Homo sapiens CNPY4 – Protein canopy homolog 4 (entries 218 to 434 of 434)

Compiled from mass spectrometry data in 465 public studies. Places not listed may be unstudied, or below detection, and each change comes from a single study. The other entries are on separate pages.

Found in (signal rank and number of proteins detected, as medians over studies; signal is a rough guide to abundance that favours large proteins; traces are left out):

- induced pluripotent stem cells  #4200 of 7700 (8 studies, middle half 3400 to 4500)
- SW620 cells  #4000 of 7200 (2 studies, 3800 to 4300)
- BT-474 cells  #4300 of 8000 (2 studies, 4100 to 4400)
- CD4+CCR6+ T cells  #3400 of 5000 (1 study)
- pancreatic neuroendocrine neoplasm  #4000 of 7000 (1 study)
- prostate cancer organoids  #4100 of 7100 (1 study)
- Huh7 cells (Homo sapiens with SARS coronavirus)  #3900 of 6500 (1 study)
- left ventricle  #4000 of 6700 (2 studies, 3100 to 4800)
- HT-1080 cells  #4400 of 8200 (3 studies, 3000 to 5000)
- MV4-11 cells  #4000 of 6700 (3 studies, 1300 to 5300)
- pelvis  #3600 of 5400 (1 study)
- skull  #3500 of 5100 (1 study)
- A549 cells (Homo sapiens with Influenza A virus)  #4200 of 7300 (2 studies, 3800 to 4500)
- SUM159PT cells  #4000 of 6800 (2 studies, 3500 to 4500)
- NB1 cells  #4500 of 8300 (2 studies, 4000 to 4900)
- aortic smooth muscle cells  #3500 of 5300 (1 study)
- right atrium  #3600 of 5300 (1 study)
- HCCLM3 cells  #3800 of 5800 (1 study)
- naive T cells  #3600 of 5400 (1 study)
- mesangial cells  #4100 of 6800 (1 study)
- pancreatic islets  #3600 of 5200 (2 studies, 2400 to 4800)
- AsPC-1 cells  #4000 of 6700 (1 study)
- Flp-In 293 cells  #4400 of 7700 (1 study)
- BLM cells  #4400 of 7700 (1 study)
- iPSC-derived cardiac cells  #4100 of 6800 (1 study)
- skin tumor  #4000 of 6500 (1 study)
- MM.1S cells  #4200 of 7000 (3 studies, 2800 to 5200)
- medulloblastoma tumor  #4600 of 8300 (1 study)
- TEX cells  #4100 of 6800 (1 study)
- proximal tubular epithelial cells  #4000 of 6400 (1 study)
- iPSC-derived cardiomyocytes  #4000 of 6400 (4 studies, 3100 to 4400)
- exocrine pancreas parenchyma  #3900 of 5900 (1 study)
- kidney tubulointerstitium  #4200 of 6800 (1 study)
- MRC-5 cells  #3900 of 5900 (1 study)
- A549 cells  #4600 of 8100 (8 studies, middle half 4300 to 4900)
- liver  #4300 of 7000 (3 studies, 2400 to 4600)
- liver metastasis  #4300 of 7000 (1 study)
- OCI-Ly1 cells  #4600 of 7900 (1 study)
- soleus muscle  #3900 of 5800 (1 study)
- PANC-1 cells  #4600 of 7800 (3 studies, 3800 to 5400)
- lymphoma cell lines  #5000 of 9100 (1 study)
- fibroblasts (Homo sapiens with Murine respirovirus)  #4500 of 7300 (1 study)
- fibroblasts (Homo sapiens with human cytomegalovirus)  #4300 of 6600 (1 study)
- ovarian tumor  #4600 of 7300 (3 studies, 2900 to 4900)
- COR-L24 cells  #4900 of 8500 (1 study)
- MRC-5 cells (Homo sapiens with Simian adenovirus Y25 with Severe acute respiratory syndrome coronavirus 2)  #4100 of 5900 (1 study)
- MDA-MB-468 cells  #5600 of 11000 (1 study)
- pancreas  #4200 of 6200 (1 study)
- MelJuSo cells  #4400 of 6700 (1 study)
- placenta barrier model  #4500 of 7000 (1 study)
- HEK293 cells  #4900 of 8100 (13 studies, middle half 4500 to 5300)
- HFFF2 cells (Homo sapiens with Human betaherpesvirus 5)  #4500 of 6800 (1 study)
- iPSC-derived midbrain progenitor cells  #4400 of 6700 (1 study)
- MCF7 and T47D cells  #4700 of 7400 (1 study)
- K562 cells  #4500 of 6700 (4 studies, 3100 to 5100)
- DAOY cells  #4600 of 7000 (1 study)
- QBI-293 cells  #4600 of 7000 (1 study)
- U1 cells (Homo sapiens with Human immunodeficiency virus 1)  #4400 of 6400 (1 study)
- Flp-In T-REx 293 cells  #5000 of 8300 (1 study)
- urothelial cells (Homo sapiens with BK polyomavirus)  #4800 of 7500 (1 study)
- 22Rv1 cells  #4700 of 7000 (2 studies, 4200 to 5100)
- urothelial cells  #4800 of 7500 (1 study)
- LPS141 cells  #4600 of 6600 (1 study)
- A431 cells  #5000 of 8000 (2 studies, 4500 to 5500)
- JJN-3 cells  #5200 of 8400 (1 study)
- embryoid bodies  #4800 of 7200 (1 study)
- MEL202 R625G-DEG cells  #5100 of 7900 (1 study)
- iPSC-derived dopaminergic neurons  #5400 of 8800 (1 study)
- NCI-H660 cells  #5600 of 9500 (1 study)
- Caco-2 cells  #5000 of 7400 (1 study)
- Caco-2 cells (Homo sapiens with Severe acute respiratory syndrome coronavirus 2)  #5000 of 7400 (1 study)
- head and neck squamous cell carcinoma tumor  #5600 of 9200 (1 study)
- Calu-3 cells  #5000 of 7400 (1 study)
- MEG-01 cells  #5000 of 7400 (1 study)
- osteosarcoma cells  #4900 of 7100 (1 study)
- Calu-3 cells (Homo sapiens with Severe acute respiratory syndrome coronavirus 2)  #5000 of 7400 (1 study)
- WM239A cells  #5000 of 7200 (1 study)
- HaCaT cells  #5700 of 9000 (2 studies, 5000 to 6400)
- prostate cancer cells  #5900 of 9600 (1 study)
- T-REx-293 cells  #5800 of 8900 (1 study)
- HAP1 cells  #5500 of 8300 (2 studies, 4700 to 6400)
- PSN1 cells  #5900 of 8900 (1 study)
- OVCAR-3 cells  #5800 of 8700 (2 studies, 4900 to 6700)
- Mast97 cells  #6000 of 8700 (1 study)
- MIA PaCa-2 cells  #6000 of 8600 (1 study)
- LS180 cells  #6900 of 11000 (1 study)

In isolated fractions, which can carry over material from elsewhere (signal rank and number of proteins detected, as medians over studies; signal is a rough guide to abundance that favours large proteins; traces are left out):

- MDA-MB-231 cells, membranes  #920 of 4300 (1 study)
- foreskin fibroblasts, cytoplasm  #1200 of 5900 (1 study)
- neuroblastoma xenograft, plasma membrane  #1200 of 4300 (1 study)
- NB-EBC1 cells, plasma membrane  #1400 of 5000 (1 study)
- glioblastoma cells, mitochondria-associated membranes  #2100 of 7500 (1 study)

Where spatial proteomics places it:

- endoplasmic reticulum (UniProt gives secreted)  MRC-5 cells, HFFF2 cells, fibroblasts, U2OS cells, liver, HEK293 cells, SGBS adipocytes, iNeurons, CFBE41o- cells, A549 cells

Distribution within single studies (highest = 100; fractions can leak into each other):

- bone cancer cell lines 100, central nervous system cancer cell lines 73, soft tissue cancer cell lines 69, skin cancer cell lines 56, down to stomach cancer cell lines 20
- BT-549 cells 100, LCC2 cells 58, SK-BR-3 cells 51, HCC1569 cells 42, down to HCC1954 cells 29
- MDA-MB-157 cells 100, HCC1419 cells 86, CAL-51 cells 80, T47D cells 78, down to BT-20 cells 43
- SUM185PE cells 100, BT-549 cells 79, HCC2157 cells 54, MDA-MB-453 cells 48, down to HCC1599 cells 35
- foreskin fibroblasts 100, embryoid bodies 36, induced pluripotent stem cells 28
- foreskin fibroblasts 100, embryonic stem cells 58, embryoid bodies 54
- SK-MEL-3 cells 100, G-361 cells 92, A375 cells 81, RPMI-7951 cells 79, down to SK-MEL-1 cells 18
- TALL-104 cells 100, PEER cells 87, BE-13 cells 76, COG-LL-394h cells 71, down to Jurkat cells 24
- SK-N-AS cells 100, HEK293T cells 19, Jurkat cells 12, CAL-33 cells 11
- stromal vascular fraction 100, white adipose tissue 68, adipocytes 28
- SNU-387 cells 100, Hep3B cells 66, Huh7 cells 45, HLE cells 43, down to HuH-1 cells 4
- SK-MEL-2 cells 100, NCI-H1975 cells 96, NCI-H2030 cells 82, SK-MEL-147 cells 46, down to K562 cells 11
- SNU-387 cells 100, Hep3B cells 67, Huh7 cells 45, HLE cells 44, down to HuH-1 cells 4
- GIN28 cells membranes 100, GIN31 cells membranes 97, GIN8 cells membranes 87, astrocytes membranes 36
- fractions of neural stem cells: whole 100, cytosol 99, nucleus 38
- fractions of HEK293T cells: REEP5-positive ER membrane vesicles 100, microsomes 12, whole 11
- fractions of MDA-MB-231 cells: large extracellular vesicles 100, motile vesicles 29, blebbisomes 13

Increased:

- human 1BR3-hTERT immortalized fibroblasts; 6 Gy irradiation (48 h) vs untreated, in PBRM1 knockout cells: 1.4-fold (n=2)
- human A375 melanoma cells; vemurafenib (24 h) vs untreated: 2.1-fold (n=3)
- human A549-ACE2 cells; DZNep vs vehicle, mock-infected: quantified only in mock DZNep (n=4)
- human A673 Ewing sarcoma cells with doxycycline-inducible EWSR1-FLI1 shRNA; doxycycline-induced EWSR1-FLI1 knockdown vs untreated: 1.6-fold (n=3)
- human ASC/TERT1 adipose-derived mesenchymal stem cells carrying an empty vector; osteogenic induction for 14 days vs growth medium (day 0), mock control cells: 2.1-fold (n=3)
- human ASC/TERT1 adipose-derived mesenchymal stem cells carrying a control shRNA vector; osteogenic induction for 14 days vs growth medium (day 0), control shRNA cells: 1.9-fold (n=3)
- concentrated conditioned medium of human bone marrow-derived multipotent stromal cells cultured in serum-free medium; CHIR99021 plus IFN-gamma vs untreated: 1.7-fold (n=4)
- human cerebral organoids derived from stem cells; day 25 vs day 0 of differentiation: 2.1-fold (n=4)
- human cerebral organoids derived from stem cells; day 43 vs day 0 of differentiation: 1.9-fold (n=4)
- human cerebral organoids derived from stem cells; day 70 vs day 0 of differentiation: 1.6-fold (n=4)
- human cerebral organoids derived from stem cells; day 120 vs day 0 of differentiation: 1.6-fold (n=4)
- cultured human cells (FamC set); Torin plus CK2 inhibitor vs Torin alone: 1.3-fold (n=4)
- cultured human cells (FamC set); Torin plus ATR inhibitor vs Torin alone: 1.6-fold (n=4)
- human neocortex-derived neuroepithelial stem cell cultures; 30 days of differentiation vs undifferentiated stem cells: 2.3-fold (n=3)
- human neocortex-derived neuroepithelial stem cell cultures; 60 days of differentiation vs undifferentiated stem cells: 2.1-fold (n=3)
- human neocortex-derived neuroepithelial stem cell cultures; 90 days of differentiation vs undifferentiated stem cells: 1.8-fold (n=3)
- human neocortex-derived neuroepithelial stem cell cultures; 120 days of differentiation vs undifferentiated stem cells: 1.9-fold (n=2)
- embryoid bodies differentiated from human H9 embryonic stem cells vs human H9 embryonic stem cells; embryoid body differentiation vs undifferentiated stem cells: 1.4-fold (n=3)
- human HCC827 lung adenocarcinoma cells; gefitinib-resistant HCC827/GR vs parental HCC827: 2-fold (n=3)
- human HCT116 cells with auxin-inducible degron-tagged UPF1; auxin-induced UPF1 depletion (18 h) vs DMSO: 1.7-fold (n=5)
- human Flp-In T-REx HEK293 cells inducibly expressing V5-FLAG-tagged GCase or empty vector; E326K GCase overexpression vs empty vector: 1.5-fold (n=2)
- human HEK293T cells; HBO1 overexpression vs empty vector: quantified only in HBO1 overexpression (n=3)
- human HEK293T cells; chronic heat stress 39 °C for 4 days vs 37 °C, wild type: 1.8-fold (n=3)
- human HEK293T cells; chronic heat stress 39 °C for 1 day vs 37 °C, Hsp90α knockout: 1.5-fold (n=3)
- human HEK293T cells; chronic heat stress 39 °C for 4 days vs 37 °C, Hsp90α knockout: 2.9-fold (n=3)
- human HEK293T cells; chronic heat stress 39 °C for 4 days vs 37 °C, Hsp90β knockout: 2.3-fold (n=3)
- human HMC3 microglial cells; Torin2 (24 h) vs DMSO: 1.7-fold (n=3)
- human H9 embryonic stem cell-derived induced neurons at day 20 of differentiation; ATG12 knockout vs wild type: 1.4-fold (n=4)
- human H9 embryonic stem cell-derived induced neurons at day 20 of differentiation; penta ER-phagy receptor knockout vs wild type: 1.4-fold (n=4)
- small extracellular vesicles from the supernatant of human iPSC-derived astrocytes; JC polyomavirus infection (day 21) vs mock infection: 1.6-fold (n=4)
- human induced pluripotent stem cells differentiated into keratinocytes in culture; passage 0 vs day 17 of differentiation: 1.7-fold (n=5)
- human Ff-I01 iPSCs differentiated into hepatocyte-like cells in 2D culture; day 4 of differentiation vs day 0 iPSCs: 1.8-fold (n=2)
- human Ff-I01 iPSCs differentiated into hepatocyte-like cells in 2D culture; day 7 of differentiation vs day 0 iPSCs: 1.8-fold (n=3)
- human Ff-I01 iPSCs differentiated into hepatocyte-like cells in 2D culture; day 13 of differentiation vs day 0 iPSCs: 1.7-fold (n=3)
- human Ff-I01 iPSCs differentiated into hepatocyte-like cells in 2D culture; day 17 of differentiation vs day 0 iPSCs: 2.4-fold (n=2)
- human Ff-I01 iPSCs differentiated into hepatocyte-like cells in 2D culture; day 21 of differentiation vs day 0 iPSCs: 1.9-fold (n=3)
- immortalized human KM155C25 skeletal muscle satellite cells; differentiation day 3 (72 h) vs proliferating myoblasts (day -1): 1.5-fold (n=3)
- immortalized human KM155C25 skeletal muscle satellite cells; differentiation day 4 (96 h) vs proliferating myoblasts (day -1): 1.7-fold (n=3)
- liver tissue from patients with hepatocellular carcinoma; hepatocellular carcinoma tumor vs adjacent non-tumor tissue: 1.6-fold (n=124)
- human LNCaP cells; compound T (48 h) vs DMSO: 2.1-fold (n=3)
- human MCF7 breast cancer cells; long-term estrogen-deprived (LTED) vs parental, both serum-starved and unstimulated: 2.4-fold (n=3)
- human MCF7 breast cancer cells; long-term estrogen-deprived (LTED) cells in their own estrogen-free medium vs parental cells in normal medium: 3.4-fold (n=3)
- human MCF7 breast cancer cells; long-term estrogen deprivation vs parental regular medium: 2.8-fold (n=3)
- human MDA-MB-231 breast cancer cells; palbociclib (7 days) vs DMSO, in serum-containing medium: 1.3-fold (n=2)
- human MDA-MB-231 breast cancer cells; palbociclib (7 days) vs DMSO, serum-free medium for the last 24 h: 1.4-fold (n=3)
- human MM.1S multiple myeloma cells; E14 (1 µM, 18 h) vs DMSO: 1.9-fold (n=4)
- human NCI-H510 small cell lung cancer cells with doxycycline-inducible ONECUT2; ONECUT2 induction with doxycycline vs uninduced: 2-fold (n=4)
- human pancreatic ductal adenocarcinoma cells; sotorasib (3 days) vs DMSO: 1.6-fold (n=3)
- human pancreatic ductal adenocarcinoma cells; sotorasib (5 days) vs DMSO: 1.8-fold (n=3)
- human PC3 prostate cancer cells vs human RWPE-1 benign prostate epithelial cells; PC3 prostate cancer cells vs benign RWPE-1 cells, both in MEM: 2.4-fold (n=3)
- human POE Ewing sarcoma cells with doxycycline-inducible EWSR1-FLI1 shRNA; doxycycline-induced EWSR1-FLI1 knockdown vs untreated: 1.5-fold (n=3)
- in vitro differentiated human SGBS adipocytes; 10 µM TBBPS vs DMSO (8 days): 1.6-fold (n=4)
- human SH-SY5Y neuroblastoma cells; retinoic acid (7 days) vs vehicle: quantified only in RA 7 d (n=3)
- human SH-SY5Y neuroblastoma cells; heterozygous USP7 knockout vs wild type, undifferentiated: 1.8-fold (n=3)
- human SH-SY5Y neuroblastoma cells; FT671 vs DMSO, undifferentiated: 1.8-fold (n=3)
- human SH-SY5Y neuroblastoma cells; retinoic acid in 10% FBS for 6 days vs undifferentiated: 1.9-fold (n=3)
- human SH-SY5Y neuroblastoma cells; retinoic acid then retinoic acid plus TPA in 10% FBS for 6 days vs undifferentiated: 2-fold (n=3)
- human SH-SY5Y neuroblastoma cells; retinoic acid then retinoic acid plus TPA in 3% FBS for 6 days vs undifferentiated: 1.9-fold (n=3)
- human SH-SY5Y neuroblastoma cells; differentiation for 10 days vs undifferentiated, wild type: 1.7-fold (n=3)
- human pluripotent stem cells differentiating into cerebral organoids; 4 days vs 0 min of differentiation: 1.3-fold (n=4)
- human pluripotent stem cells differentiating into cerebral organoids; 8 days vs 0 min of differentiation: 1.6-fold (n=4)
- PMA-differentiated human THP-1 macrophages; MVA infection (12 h) vs mock-infected (12 h): 1.7-fold (n=2)
- PMA-differentiated human THP-1 macrophages; MVA infection with cytosine arabinoside (12 h) vs mock-infected (12 h): 1.7-fold (n=2)
- human WERI-RB1 retinoblastoma cells; etoposide-resistant WERI-ETOR vs parental WERI-RB1: 1.7-fold (n=5)

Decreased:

- primary B cells isolated from human peripheral blood and cultured; EBV infection (2 days) vs uninfected: 1.5-fold (n=3)
- cultured human cells (FamC set); Torin vs DMSO: 1.5-fold (n=4)
- adipocytes differentiated in culture from stromal vascular fraction cells of human subcutaneous adipose tissue; rosiglitazone vs solvent control: 1.9-fold (n=7)
- laser-microdissected epithelial cells from human fallopian tube lesions and high-grade serous carcinoma; STIL vs FOXJ1-negative epithelium: 1.7-fold (n=8)
- human HEK293 cells grown on galactose medium; HA-tagged Orf9b expression vs mock, in TOM70 knockdown cells: quantified only in KD mock (n=4)
- human HEK293T cells; MG132 vs DMSO in complete medium: 1.5-fold (n=4)
- human HEK293T cells; MG132 vs DMSO in cysteine-free medium: 1.7-fold (n=4)
- human HepG2 hepatoma cells; diclofenac vs DMSO vehicle: 2-fold (n=3)
- human HT-1080 fibrosarcoma cells; elesclomol with CuCl2 vs vehicle (DMSO): 1.3-fold (n=3)
- induced hepatocytes differentiated from human iPSCs in culture vs human induced pluripotent stem cells; induced hepatocytes vs iPSCs, both control: 2.6-fold (n=5)
- human induced pluripotent stem cells 201B7 vs human dermal fibroblasts HDF1388 in culture; iPSC 201B7 vs parental dermal fibroblasts: 4.6-fold (n=3)
- infrarenal abdominal aorta tissue from human adults; aneurysm tissue without thrombus vs control aorta: 1.8-fold (n=5)
- mitochondria isolated from human MCF-7 cells; ruxolitinib vs untreated, both in hypoxia (1% O2): 2.6-fold
- human MDA-MB-231BR breast cancer cells; Plasmax vs DMEM culture medium: quantified only in DMEM (n=3)
- primary human myotubes differentiated in culture from skeletal muscle myoblasts in serum-free medium; day 10 vs day 1 of differentiation, without IGF1: 1.5-fold (n=4)
- human PSN1 pancreatic cancer cells; JNJ-64619178 plus indisulam (96 h) vs DMSO: 1.8-fold (n=8)
- human RPE1 cells arrested in G1 with palbociclib; enlarged cells vs contact-inhibited cells, both in palbociclib for 6 days: 1.9-fold (n=3)
- human SW1222 colorectal cancer cells; acidic pH 6.4 vs pH 7.4, both in hypoxia: 1.6-fold (n=3)
- human SW620 colorectal adenocarcinoma cells vs human SW480 colorectal adenocarcinoma cells; SW620 vs SW480 cells: 1.8-fold (n=3)
- human U-2 OS osteosarcoma cells; CPSF6 knockdown vs non-silencing control, both at 37 °C: 3.5-fold (n=4)
- human U-2 OS osteosarcoma cells; CPSF6 knockdown vs non-silencing control, both at 32 °C: quantified only in control 32 °C (n=4)
- human U-2 OS osteosarcoma cells; CPSF6 knockdown vs non-silencing control, both at 39 °C: 3.7-fold (n=4)
- human U-2 OS osteosarcoma cells; 32 °C vs 37 °C in non-silencing control cells: 2.1-fold (n=4)
- tissue-engineered human veins; reconditioning with whole blood vs decellularized: 1.4-fold (n=15)

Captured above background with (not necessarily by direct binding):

- native mononucleosome chromatin immunoprecipitates from human HEK293T cells; VPS72 antibody IP vs GFP antibody IP: quantified only in VPS72 IP (n=2)
- human HEK293T cells expressing EMC3-mScarlet epitope-tag constructs; ER-tag anti-HA IP vs control-tag IP: quantified only in ER IP (n=3)

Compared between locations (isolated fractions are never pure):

- Homo sapiens; primary adipocytes vs stromal vascular fraction: 3.2-fold lower (n=7)
- guanidine-HCl extracts of thoracic aortic aneurysm tissue from patients; anion exchange early peak vs protein extract: quantified only in AEX early peak (n=3)
- Homo sapiens; cancer-associated fibroblasts vs cancer cell lines: 3.4-fold higher (n=3)
- Homo sapiens CD4+ T cells; membrane/organelle fraction vs cytosol, resting cells: 3.3-fold higher (n=3)
- cortical brain tissue of healthy adult humans; isolated cerebral vessels vs bulk cortical tissue: 9.1-fold higher (n=4)
- Homo sapiens; cultured fibroblasts vs cultured keratinocytes: 5.6-fold higher (n=5)
- Homo sapiens; fibroblasts vs iPSCs: 3.6-fold higher (n=3)
- Homo sapiens; foreskin fibroblasts vs H9 embryonic stem cells: 1.6-fold higher (n=3)
- Homo sapiens; foreskin fibroblasts vs HS980 embryonic stem cells: 1.7-fold higher (n=3)
- Homo sapiens; immortalized HCMEC/D3 cells vs primary HBMVEC: 2.1-fold lower (n=3)
- Homo sapiens; hepatic stellate cells vs hepatocytes: 9.7-fold higher (n=3)
- Homo sapiens; HepG2 cells vs PH5CH hepatocytes: 2.8-fold lower (n=3)
- Homo sapiens; HUVECs vs iPSCs: 2.4-fold higher (n=3)
- Homo sapiens; liver sinusoidal endothelial cells vs hepatocytes: 4.5-fold higher (n=3)
- human neural stem cells; nucleus vs whole cell input: 2.7-fold lower (n=4)
- human neural stem cells; nucleus vs cytosol: 2.6-fold lower (n=4)
- Homo sapiens; hSYN1::dTomato+ neurons vs SOX2::EGFP+ progenitors at day 40: 2.4-fold lower (n=3)
- Homo sapiens; hSYN1::dTomato+ neurons vs SOX2::EGFP+ progenitors at day 60: 1.3-fold lower (n=3)